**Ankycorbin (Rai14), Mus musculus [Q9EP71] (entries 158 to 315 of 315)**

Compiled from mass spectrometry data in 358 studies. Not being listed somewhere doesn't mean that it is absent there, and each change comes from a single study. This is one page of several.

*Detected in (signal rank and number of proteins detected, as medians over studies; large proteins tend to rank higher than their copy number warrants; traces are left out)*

- paw skin [no. 4300 of 6900 (2 studies, 4200 to 4500)]
- BV-2 cells [no. 4700 of 8100 (1 study)]
- brain [no. 4600 of 7600 (5 studies, 3300 to 5000)]
- cytotoxic T cells [no. 4200 of 6000 (1 study)]
- lymph node T cells [no. 4600 of 7000 (1 study)]
- spinal cord [no. 4800 of 6900 (1 study)]
- thymus [no. 5200 of 7900 (2 studies, 4900 to 5400)]
- hippocampus [no. 5400 of 8400 (1 study)]
- thalamus [no. 6200 of 8800 (1 study)]

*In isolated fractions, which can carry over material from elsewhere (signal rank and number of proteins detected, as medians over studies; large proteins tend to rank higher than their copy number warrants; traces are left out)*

- lung, extracellular vesicles [no. 250 of 3600 (1 study)]
- dermal microvascular endothelial cells, extracellular vesicles [no. 350 of 3300 (1 study)]
- spleen, integral membranes [no. 370 of 2200 (1 study)]
- testis, 80S ribosomes [no. 380 of 1400 (1 study)]
- pluripotent stem cells, chromatin [no. 800 of 5600 (1 study)]
- embryonic stem cells, mitotic chromosomes [no. 610 of 3100 (1 study)]
- lung, nuclear extract [no. 960 of 7400 (1 study)]
- MH-S cells, extracellular vesicles [no. 760 of 4300 (1 study)]
- embryonic stem cells, nuclear extract [no. 690 of 3200 (2 studies, 570 to 800)]
- iKras PDAC cells, RNA-bound proteins (OOPS interface) [no. 630 of 2600 (1 study)]
- embryonic fibroblasts, membranes [no. 770 of 3700 (1 study)]
- embryonic fibroblasts, chromatin gradient fraction 4 [no. 560 of 1900 (1 study)]
- lung, integral membranes [no. 600 of 2200 (1 study)]
- epiblast stem cells, chromatin [no. 850 of 4000 (1 study)]
- brain endothelial cells, extracellular vesicles [no. 950 of 4900 (1 study)]
- liver, post-nuclear supernatant [no. 850 of 3800 (1 study)]
- embryonic stem cells, nucleus [no. 990 of 4900 (2 studies, 400 to 1600)]
- 9091 pancreatic cancer cells, culture medium [no. 770 of 2700 (1 study)]
- C2C12 cells, cytoplasm [no. 1400 of 6900 (1 study)]
- stem cells, chromatin [no. 1200 of 4600 (1 study)]
- liver, nuclear extract [no. 1500 of 6500 (1 study)]
- early differentiated embryonic stem cells, chromatin [no. 1200 of 4200 (1 study)]
- C2C12 cells, nucleus [no. 1500 of 5800 (1 study)]
- kidney, nuclear extract [no. 1900 of 7200 (1 study)]

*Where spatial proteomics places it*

- actin-binding proteins [cortical neurons, primary neurons]
- plasma membrane [liver]

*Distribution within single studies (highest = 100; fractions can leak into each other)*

- mesangial cells 100, podocytes 46, glomerular endothelial cells 44
- cultured microglia 100, BV-2 cells 33, microglia 1
- kidney 100, liver 100, brain 41
- lung 100, kidney 80, liver 64, spleen 52, down to brain 20
- sciatic nerve 100, paw skin 34, dorsal root ganglion 29, dorsal spinal cord 3
- fractions of neural stem cells: nucleus 100, whole 34, cytosol 21
- fractions of 4T1 cells: large extracellular vesicles 100, blebbisomes 61, 2800 g pellet 58, small extracellular vesicles 58, down to motile vesicles 22

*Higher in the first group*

- B cells purified from lymph nodes of adult C57BL/6 mice | anti-IgM + anti-CD40 + IL-4 (40 h) vs naive | quantified only in IgM + CD40 + IL-4 (n=3)
- B cells purified from lymph nodes of adult C57BL/6 mice | anti-IgM + IL-4 (40 h) vs naive | quantified only in IgM + IL-4 (n=3)
- cytoplasmic fraction of bone marrow cells from INR leukemic mice co-cultured with bone marrow endothelial cells | Compound 27 Elovl1 inhibitor (5 days) vs vehicle | 1.6x (n=3)
- interscapular brown adipose tissue of mice | high-fat diet vs normal chow diet | 1.3x (n=4)
- primary CD4+ T cells from mice transduced with an empty vector | CD3/CD28 activation for 24 h vs non-stimulated, empty vector | 2.5x (n=4)
- primary CD4+ T cells from mice transduced with an empty vector | CD3/CD28 activation for 48 h vs non-stimulated, empty vector | 3.7x (n=4)
- EpCAM+ colonic epithelial cells sorted from distal colon of C57BL/6 mice | C. rodentium-attached vs non-attached cells, wild-type infection at 6 dpi | 1.4x (n=3)
- mouse EPP2 pancreatic cancer cells with doxycycline-induced Cas9 | Ctu1 knockout vs control, both with 50 nM rapamycin | 1.5x (n=5)
- mouse EPP2 pancreatic cancer cells with doxycycline-induced Cas9 | 50 nM rapamycin (40 h) vs DMSO in Ctu1 knockout cells | 1.6x (n=5)
- mouse EPP2 pancreatic cancer cells with doxycycline-induced Cas9 | 50 nM rapamycin (40 h) vs DMSO in Elp3 knockout cells | 1.6x (n=5)
- immortalized bone-marrow-derived macrophages from mice | Pam3CSK4 priming then transfected Kdo2-lipid A vs untreated | 2.9x (n=3)
- kidney of adult mice | unilateral ureteral obstruction vs sham operation | 24x (n=5)
- leukemia stem cell-enriched GFP+Kit+ bone marrow cells from mice transplanted with LSK cells transduced with an oncogene | AML1-ETO-driven vs MLL-AF9-driven leukemia | quantified only in AML1-ETO (n=4)
- mouse prostate cancer MPC3 cells | RNF185 shRNA knockdown vs empty pLKO vector control | 1.5x (n=3)
- oocytes isolated from mouse ovaries | postnatal day 15 vs day 10 | 2.1x (n=6)
- pancreatic islets of female mice | beta-cell Vps41 knockout vs floxed control | 3x (n=3)
- right ventricle of mice | Pkp2 conditional knockout vs control | 1.4x (n=5)
- superior mesenteric artery of 14-week-old mice | smooth muscle-specific LRP1 knockout vs wild type | quantified only in LRP1 knockout (n=4)

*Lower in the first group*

- mouse embryonic fibroblasts and early iPSC colonies during reprogramming with Yamanaka factors | day 3 vs day 0 of reprogramming, wild-type | 2.7x (n=3)
- mouse embryonic fibroblasts and early iPSC colonies during reprogramming with Yamanaka factors | day 3 vs day 0 of reprogramming, CYLD-deficient | 2.8x (n=3)
- epiblast-like cells differentiated for 48 h from mouse J1 embryonic stem cells vs naive mouse J1 embryonic stem cells cultured in 2i/LIF | epiblast-like cells (48 h differentiation) vs naive embryonic stem cells, both wild type | 1.5x (n=3)
- mouse embryonic stem cell-derived gastruloids | 120 h vs 0 h | 1.5x (n=3)
- mouse small intestinal organoids grown in culture | hymeglusin vs untreated control | 4.7x (n=3)
- cytoplasmic fraction of livers from 3-month-old C57BL/6 mice | hepatocyte-specific Atg7 knockout vs control | 3.4x
- cytoplasmic fraction of livers from 3-month-old C57BL/6 mice | hepatocyte Atg7 knockout with p62 S351A vs control | 2.8x
- matrix vesicles isolated from extracellular matrix of MC3T3-E1 mouse osteoblast cultures | day 21 vs day 7 of osteogenic differentiation | 1.5x (n=3)
- oocyte-like cells (mini-oocytes) induced in culture from mouse embryonic stem cells vs fully grown oocytes collected from ovaries of mice | 4F mini-oocytes (day 21) vs in vivo fully grown oocytes | 2x (n=3)
- oocyte-like cells (mini-oocytes) induced in culture from mouse embryonic stem cells vs fully grown oocytes collected from ovaries of mice | 8F mini-oocytes (day 21) vs in vivo fully grown oocytes | 1.9x (n=3)
- neocortex lysate of CD-1 mice | P0 vs E17 | 1.9x (n=3)
- back skin of adult mice | imiquimod with vehicle gel vs vehicle gel only | 1.7x (n=6)
- testes of adult mice | Mov10l1 conditional knockout vs littermate control | 2.6x (n=5)
- testis of six-week-old male C57 mice | NHWD870 (4 mg/kg, 3 weeks) vs untreated | 1.6x (n=3)

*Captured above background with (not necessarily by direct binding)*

- immunoprecipitates from brain hemispheres of newborn (P0) mice | anti-MYT1L pull-down vs IgG control, in wild-type mice | 83x (n=3)
- anti-GFP pull-downs from mouse CAD cells | GFP-Eps8 pull-down vs GFP alone, both untreated | quantified only in Eps8 untreated (n=5)
- anti-GFP pull-downs from mouse CAD cells | GFP-Eps8 pull-down vs GFP alone, both treated with 50 µM CK-666 for 1 h | quantified only in Eps8 CK-666 (n=5)
- anti-HDAC6 pull-downs from mouse fibroblast cells | HDAC6 pull-down in wild-type vs HDAC6 knockout cells, both infected with influenza A virus | 30x (n=3)
- anti-GR chromatin pull-downs from liver of mice on a low-fat diet vs anti-IgG chromatin pull-downs from liver of mice on a low-fat diet | GR ChIP vs IgG ChIP, low-fat diet | 190x (n=3)
- anti-GR chromatin pull-downs from liver of mice on a high-fat diet vs anti-IgG chromatin pull-downs from liver of mice on a high-fat diet | GR ChIP vs IgG ChIP, high-fat diet | 640x (n=3)
- ChIP pull-downs of crosslinked chromatin from mouse liver | TRF2 ChIP vs IgG ChIP | 3.3x (n=4)
- chromatin immunoprecipitates from formaldehyde-crosslinked lung of C57BL/6N mice | BMAL1 pull-down vs IgG control, ZT4 | 3x (n=3)
- chromatin immunoprecipitates from formaldehyde-crosslinked lung of C57BL/6N mice | BMAL1 pull-down vs IgG control, ZT7 | 3.3x (n=3)
- anti-FLAG pull-downs from conditionally immortalized mouse podocytes (hsMPs) expressing 3XFLAG-tagged protein | 3XFLAG-TAZ pull-down vs 3XFLAG-Ruby pull-down | quantified only in TAZ bait (n=5)
- streptavidin pull-downs of nuclear fractions from mouse squamous cell carcinoma cells expressing FAK | Hic-5-BirA* pull-down vs BirA* empty vector pull-down | 6.7x (n=3)

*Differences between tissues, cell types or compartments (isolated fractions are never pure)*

- extracellular vesicles from mouse 4T1 breast cancer cells | MoVes vs small EVs | 2.4x lower (n=3)
- extracellular vesicles from mouse 4T1 breast cancer cells | MoVes vs large EVs | 5.3x lower (n=3)
- Mus musculus | isolated brain endothelial cells vs full brain tissue | 33x higher (n=4)
- Mus musculus | cTECs vs mTECs | 1.3x higher (n=3)
- Mus musculus | kidney vs brain | 2.4x higher (n=2)
- Mus musculus | liver vs brain | 2.4x higher (n=2)
- Mus musculus nuclear extract | lung vs liver, ZT7 | 2x higher (n=3)
- Mus musculus nuclear extract | lung vs liver, ZT10 | 3.4x higher (n=3)
- Mus musculus | mesangial cells vs endothelial cells | 2.3x higher (n=5)
- mouse neural stem cells | nucleus vs whole cell input | 3x higher (n=4)
- mouse neural stem cells | nucleus vs cytosol | 4.6x higher (n=4)

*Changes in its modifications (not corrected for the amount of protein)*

- S242 phosphorylation (Q9EP71): quiescent primary lung fibroblasts from mice, grown to confluence in culture | 32 °C vs 37 °C, both in 350 mOsm/l medium | 1.9x lower (n=2)
- S281 phosphorylation (Q9EP71): mouse NMuMG mammary epithelial cells stably expressing the indicated construct | Fgfr2 lacking exon 18 overexpression vs GFP | 1.7x lower (n=4)
- S293 phosphorylation (Q9EP71): 3T3-L1 adipocytes differentiated in culture from fibroblasts | insulin stimulation vs no insulin, both untreated | 4.3x higher (n=4)
- S293 phosphorylation (Q9EP71): mouse 3T3-L1 adipocytes differentiated in culture | insulin (100 nM, 10 min) vs no insulin, in control cells | 5.9x higher (n=6)
- S293 phosphorylation (Q9EP71): mouse 3T3-L1 adipocytes differentiated in culture | insulin (100 nM, 10 min) vs no insulin, in MPQ-treated cells | 5.1x higher (n=4)
- S293 phosphorylation (Q9EP71): mouse 3T3-L1 adipocytes differentiated in culture | chronic insulin vs untreated, both insulin-stimulated | 2.5x lower (n=4)
- S293 phosphorylation (Q9EP71): mouse 3T3-L1 adipocytes differentiated in culture | dexamethasone vs untreated, both insulin-stimulated | 3.3x lower (n=4)
- S293 phosphorylation (Q9EP71): ULK1/ULK2 double knockout mouse embryonic fibroblasts | HBSS starvation (1 h) vs fed DMEM, in ULK1-re-expressing cells | 4.6x lower (n=5)
- S293 phosphorylation (UID126285): mouse IB10 embryonic stem cells | 1 Gy X-rays vs unirradiated, 5 min after irradiation | 2.3x lower (n=6)
- S293 phosphorylation (UID126285): mouse IB10 embryonic stem cells | 0.1 Gy X-rays vs unirradiated, 0.5 h after irradiation | 2.4x lower (n=6)
- S293 phosphorylation (UID126285): mouse IB10 embryonic stem cells | 1 Gy X-rays vs unirradiated, 0.5 h after irradiation | 1.8x lower (n=6)
- S293 phosphorylation (Q9EP71): quiescent primary lung fibroblasts from mice, grown to confluence in culture | 32 °C vs 37 °C, both in 350 mOsm/l medium | 1.8x lower (n=2)
- S293 phosphorylation (Q9EP71): mouse NIH3T3 cell clones stably expressing human Erk1 | day 3 vs day 1 after plating, Erk1 R84H | 4x lower (n=3)
- S293 phosphorylation (Q9EP71): mouse NIH3T3 cell clones stably expressing human Erk1 | BVD-523 vs no inhibitor, Erk1 R84S, day 3 | 9.8x lower (n=3)
- S296 phosphorylation (Q9EP71): quiescent primary lung fibroblasts from mice, grown to confluence in culture | 32 °C vs 37 °C, both in 350 mOsm/l medium | 1.8x lower (n=2)
- S300 phosphorylation (Q9EP71): quiescent primary lung fibroblasts from mice, grown to confluence in culture | 450 mOsm/l medium vs 350 mOsm/l control, both at 37 °C | 1.3x lower (n=2)
- S300 phosphorylation (Q9EP71): quiescent primary lung fibroblasts from mice, grown to confluence in culture | 32 °C vs 37 °C, both in 350 mOsm/l medium | 2.2x lower (n=2)
- S318 phosphorylation (Q9EP71): 3T3-L1 adipocytes differentiated in culture from fibroblasts | BCNU and auranofin (2 h) vs untreated, both without insulin | 2.5x lower (n=4)
- S318 phosphorylation (Q9EP71): mouse 3T3-L1 adipocytes differentiated in culture | TNF vs untreated, both insulin-stimulated | 1.7x higher (n=4)
- S318 phosphorylation (Q9EP71): mouse 3T3-L1 adipocytes differentiated in culture | dexamethasone vs untreated, both unstimulated | 1.6x lower (n=4)
- S318 phosphorylation (Q9EP71): mouse 3T3-L1 adipocytes differentiated in culture | TNF vs untreated, both unstimulated | 1.9x higher (n=4)
- S318 phosphorylation (Q9EP71): mouse embryonic stem cells (E14TG2a) differentiated towards epiblast-like cells | 5 min of epiblast-like cell induction vs untreated | 3.4x higher (n=4)
- S318 phosphorylation (Q9EP71): mouse embryonic stem cells (E14TG2a) differentiated towards epiblast-like cells | 30 min of epiblast-like cell induction vs untreated | 4.1x higher (n=4)
- S318 phosphorylation (Q9EP71): mouse embryonic stem cells (E14TG2a) differentiated towards epiblast-like cells | 1 h of epiblast-like cell induction vs untreated | 3x higher (n=4)
- S318 phosphorylation (Q9EP71): mouse embryonic stem cells (E14TG2a) differentiated towards epiblast-like cells | 72 h of epiblast-like cell induction vs untreated | 3x higher (n=4)
- S318 phosphorylation (Q9EP71): cultured hippocampal neurons from mouse embryos (DIV21) | high KCl (56 mM, 5 min) vs low KCl (5.6 mM, 5 min) | 2.2x lower (n=4)
- S327 phosphorylation (Q9EP71): quiescent primary lung fibroblasts from mice, grown to confluence in culture | 32 °C vs 37 °C, both in 350 mOsm/l medium | 1.8x higher (n=2)
- S335 phosphorylation (Q9EP71): quiescent primary lung fibroblasts from mice, grown to confluence in culture | 450 mOsm/l medium vs 350 mOsm/l control, both at 37 °C | 1.4x higher (n=2)
- S340 phosphorylation (Q9EP71): mouse embryonic stem cells (E14TG2a) differentiated towards epiblast-like cells | 24 h of epiblast-like cell induction vs untreated | 3.3x higher (n=4)
- S340 phosphorylation (Q9EP71): mouse embryonic stem cells (E14TG2a) differentiated towards epiblast-like cells | 72 h of epiblast-like cell induction vs untreated | 2.5x higher (n=4)
- S358 phosphorylation (Q9EP71): mouse NIH3T3 cell clones stably expressing human Erk1 | day 3 vs day 1 after plating, wild-type Erk1 | 2.6x lower (n=3)
- S399 phosphorylation (Q9EP71): mouse 3T3-L1 adipocytes differentiated in culture | insulin (100 nM, 10 min) vs no insulin, in MPQ-treated cells | quantified only in MPQ insulin (n=4)
- S399 phosphorylation (Q9EP71): mouse 3T3-L1 adipocytes differentiated in culture | dexamethasone vs untreated, both insulin-stimulated | 5.8x lower (n=4)
- S399 phosphorylation (Q9EP71): mouse NIH3T3 cell clones stably expressing human Erk1 | day 3 vs day 1 after plating, Erk1 R84S | 6.8x lower (n=3)
- S399 phosphorylation (Q9EP71): mouse NIH3T3 cell clones stably expressing human Erk1 | BVD-523 vs no inhibitor, Erk1 R84S, day 3 | 4.8x higher (n=3)
- S438 phosphorylation (Q9EP71): ULK1/ULK2 double knockout mouse embryonic fibroblasts | human ULK1 re-expression vs vector control, both starved in HBSS | 2.9x higher (n=5)
- S449 phosphorylation (Q9EP71): ULK1/ULK2 double knockout mouse embryonic fibroblasts | HBSS starvation (1 h) vs fed DMEM, in ULK1-re-expressing cells | 2.5x lower (n=5)
- S516 phosphorylation (Q9EP71): mouse NMuMG mammary epithelial cells stably expressing the indicated construct | full-length Fgfr2 overexpression vs GFP | 1.8x higher (n=4)
- S516 phosphorylation (Q9EP71): mouse NMuMG mammary epithelial cells stably expressing the indicated construct | Fgfr2 lacking exon 18 overexpression vs GFP | 3.2x higher (n=4)
- S516 phosphorylation (Q9EP71): mouse NMuMG mammary epithelial cells stably expressing the indicated construct | Fgfr2 lacking exon 18 vs full-length Fgfr2 | 1.7x higher (n=4)
- S516 phosphorylation (Q9EP71): mouse NMuMG mammary epithelial cells stably expressing the indicated construct | Fgfr2 lacking exon 18 fused to Bicc1 vs full-length Fgfr2 fused to Bicc1 | 1.7x higher (n=3)
- S694 phosphorylation (Q9EP71): mouse NMuMG mammary epithelial cells stably expressing the indicated construct | Fgfr2 lacking exon 18 overexpression vs GFP | 1.7x higher (n=4)
- S914 phosphorylation (Q9EP71): mouse 3T3-L1 adipocytes differentiated in culture | insulin (100 nM, 10 min) vs no insulin, in control cells | 1.6x higher (n=6)
- S914 phosphorylation (Q9EP71): mouse 3T3-L1 adipocytes differentiated in culture | insulin (100 nM, 10 min) vs no insulin, in dexamethasone-treated cells | 1.8x higher (n=4)
- S914 phosphorylation (Q9EP71): mouse 3T3-L1 adipocytes differentiated in culture | insulin (100 nM, 10 min) vs no insulin, in TNF-treated cells | 1.6x higher (n=4)
- S914 phosphorylation (Q9EP71): mouse 3T3-L1 adipocytes differentiated in culture | insulin (100 nM, 10 min) vs no insulin, in MPQ-treated cells | 2x higher (n=4); this study has 6 more such comparisons
- S914 phosphorylation (Q9EP71): quiescent primary lung fibroblasts from mice, grown to confluence in culture | 450 mOsm/l medium vs 350 mOsm/l control, both at 37 °C | 1.4x lower (n=2)
- S914 phosphorylation (Q9EP71): mouse NIH3T3 cell clones stably expressing human Erk1 | day 3 vs day 1 after plating, Erk1 R84H | 2.2x lower (n=3)
- S914 phosphorylation (Q9EP71): mouse NIH3T3 cell clones stably expressing human Erk1 | day 3 vs day 1 after plating, Erk1 R84S | 2.3x lower (n=3)
- T249 phosphorylation (Q9EP71): ULK1/ULK2 double knockout mouse embryonic fibroblasts | HBSS starvation (1 h) vs fed DMEM, in ULK1-re-expressing cells | 2.6x lower (n=5)
- T249 phosphorylation (Q9EP71): quiescent primary lung fibroblasts from mice, grown to confluence in culture | 32 °C vs 37 °C, both in 350 mOsm/l medium | 2.2x lower (n=2)
- T249 phosphorylation (Q9EP71): mouse NIH3T3 cell clones stably expressing human Erk1 | day 3 vs day 1 after plating, Erk1 R84H | 2.4x lower (n=3)
- T249 phosphorylation (Q9EP71): mouse NMuMG mammary epithelial cells stably expressing the indicated construct | Fgfr2 lacking exon 18 overexpression vs GFP | 2.8x higher (n=4)
- T249 phosphorylation (Q9EP71): mouse NMuMG mammary epithelial cells stably expressing the indicated construct | Fgfr2 lacking exon 18 vs full-length Fgfr2 | 2.2x higher (n=4)
- T295 phosphorylation (Q9EP71): ULK1/ULK2 double knockout mouse embryonic fibroblasts | HBSS starvation (1 h) vs fed DMEM, in ULK1-re-expressing cells | 3.2x lower (n=5)
- T297 phosphorylation (Q9EP71): ULK1/ULK2 double knockout mouse embryonic fibroblasts | HBSS starvation (1 h) vs fed DMEM, in ULK1-re-expressing cells | 3.6x lower (n=5)
- T297 phosphorylation (UID140132): mouse IB10 embryonic stem cells | 1 Gy X-rays vs unirradiated, 5 min after irradiation | 2.7x lower (n=6)
- T297 phosphorylation (UID140132): mouse IB10 embryonic stem cells | 0.1 Gy X-rays vs unirradiated, 0.5 h after irradiation | 2.4x lower (n=6)
- T297 phosphorylation (UID140132): mouse IB10 embryonic stem cells | 1 Gy X-rays vs unirradiated, 0.5 h after irradiation | 1.8x lower (n=6)
- T297 phosphorylation (Q9EP71): quiescent primary lung fibroblasts from mice, grown to confluence in culture | 32 °C vs 37 °C, both in 350 mOsm/l medium | 1.8x lower (n=2)
- Y520 phosphorylation (Q9EP71): mouse NMuMG mammary epithelial cells stably expressing the indicated construct | Fgfr2 lacking exon 18 overexpression vs GFP | quantified only in Fgfr2-dE18 (n=4)
- Y520 phosphorylation (Q9EP71): mouse NMuMG mammary epithelial cells stably expressing the indicated construct | Fgfr2 lacking exon 18 vs full-length Fgfr2 | quantified only in Fgfr2-dE18 (n=4)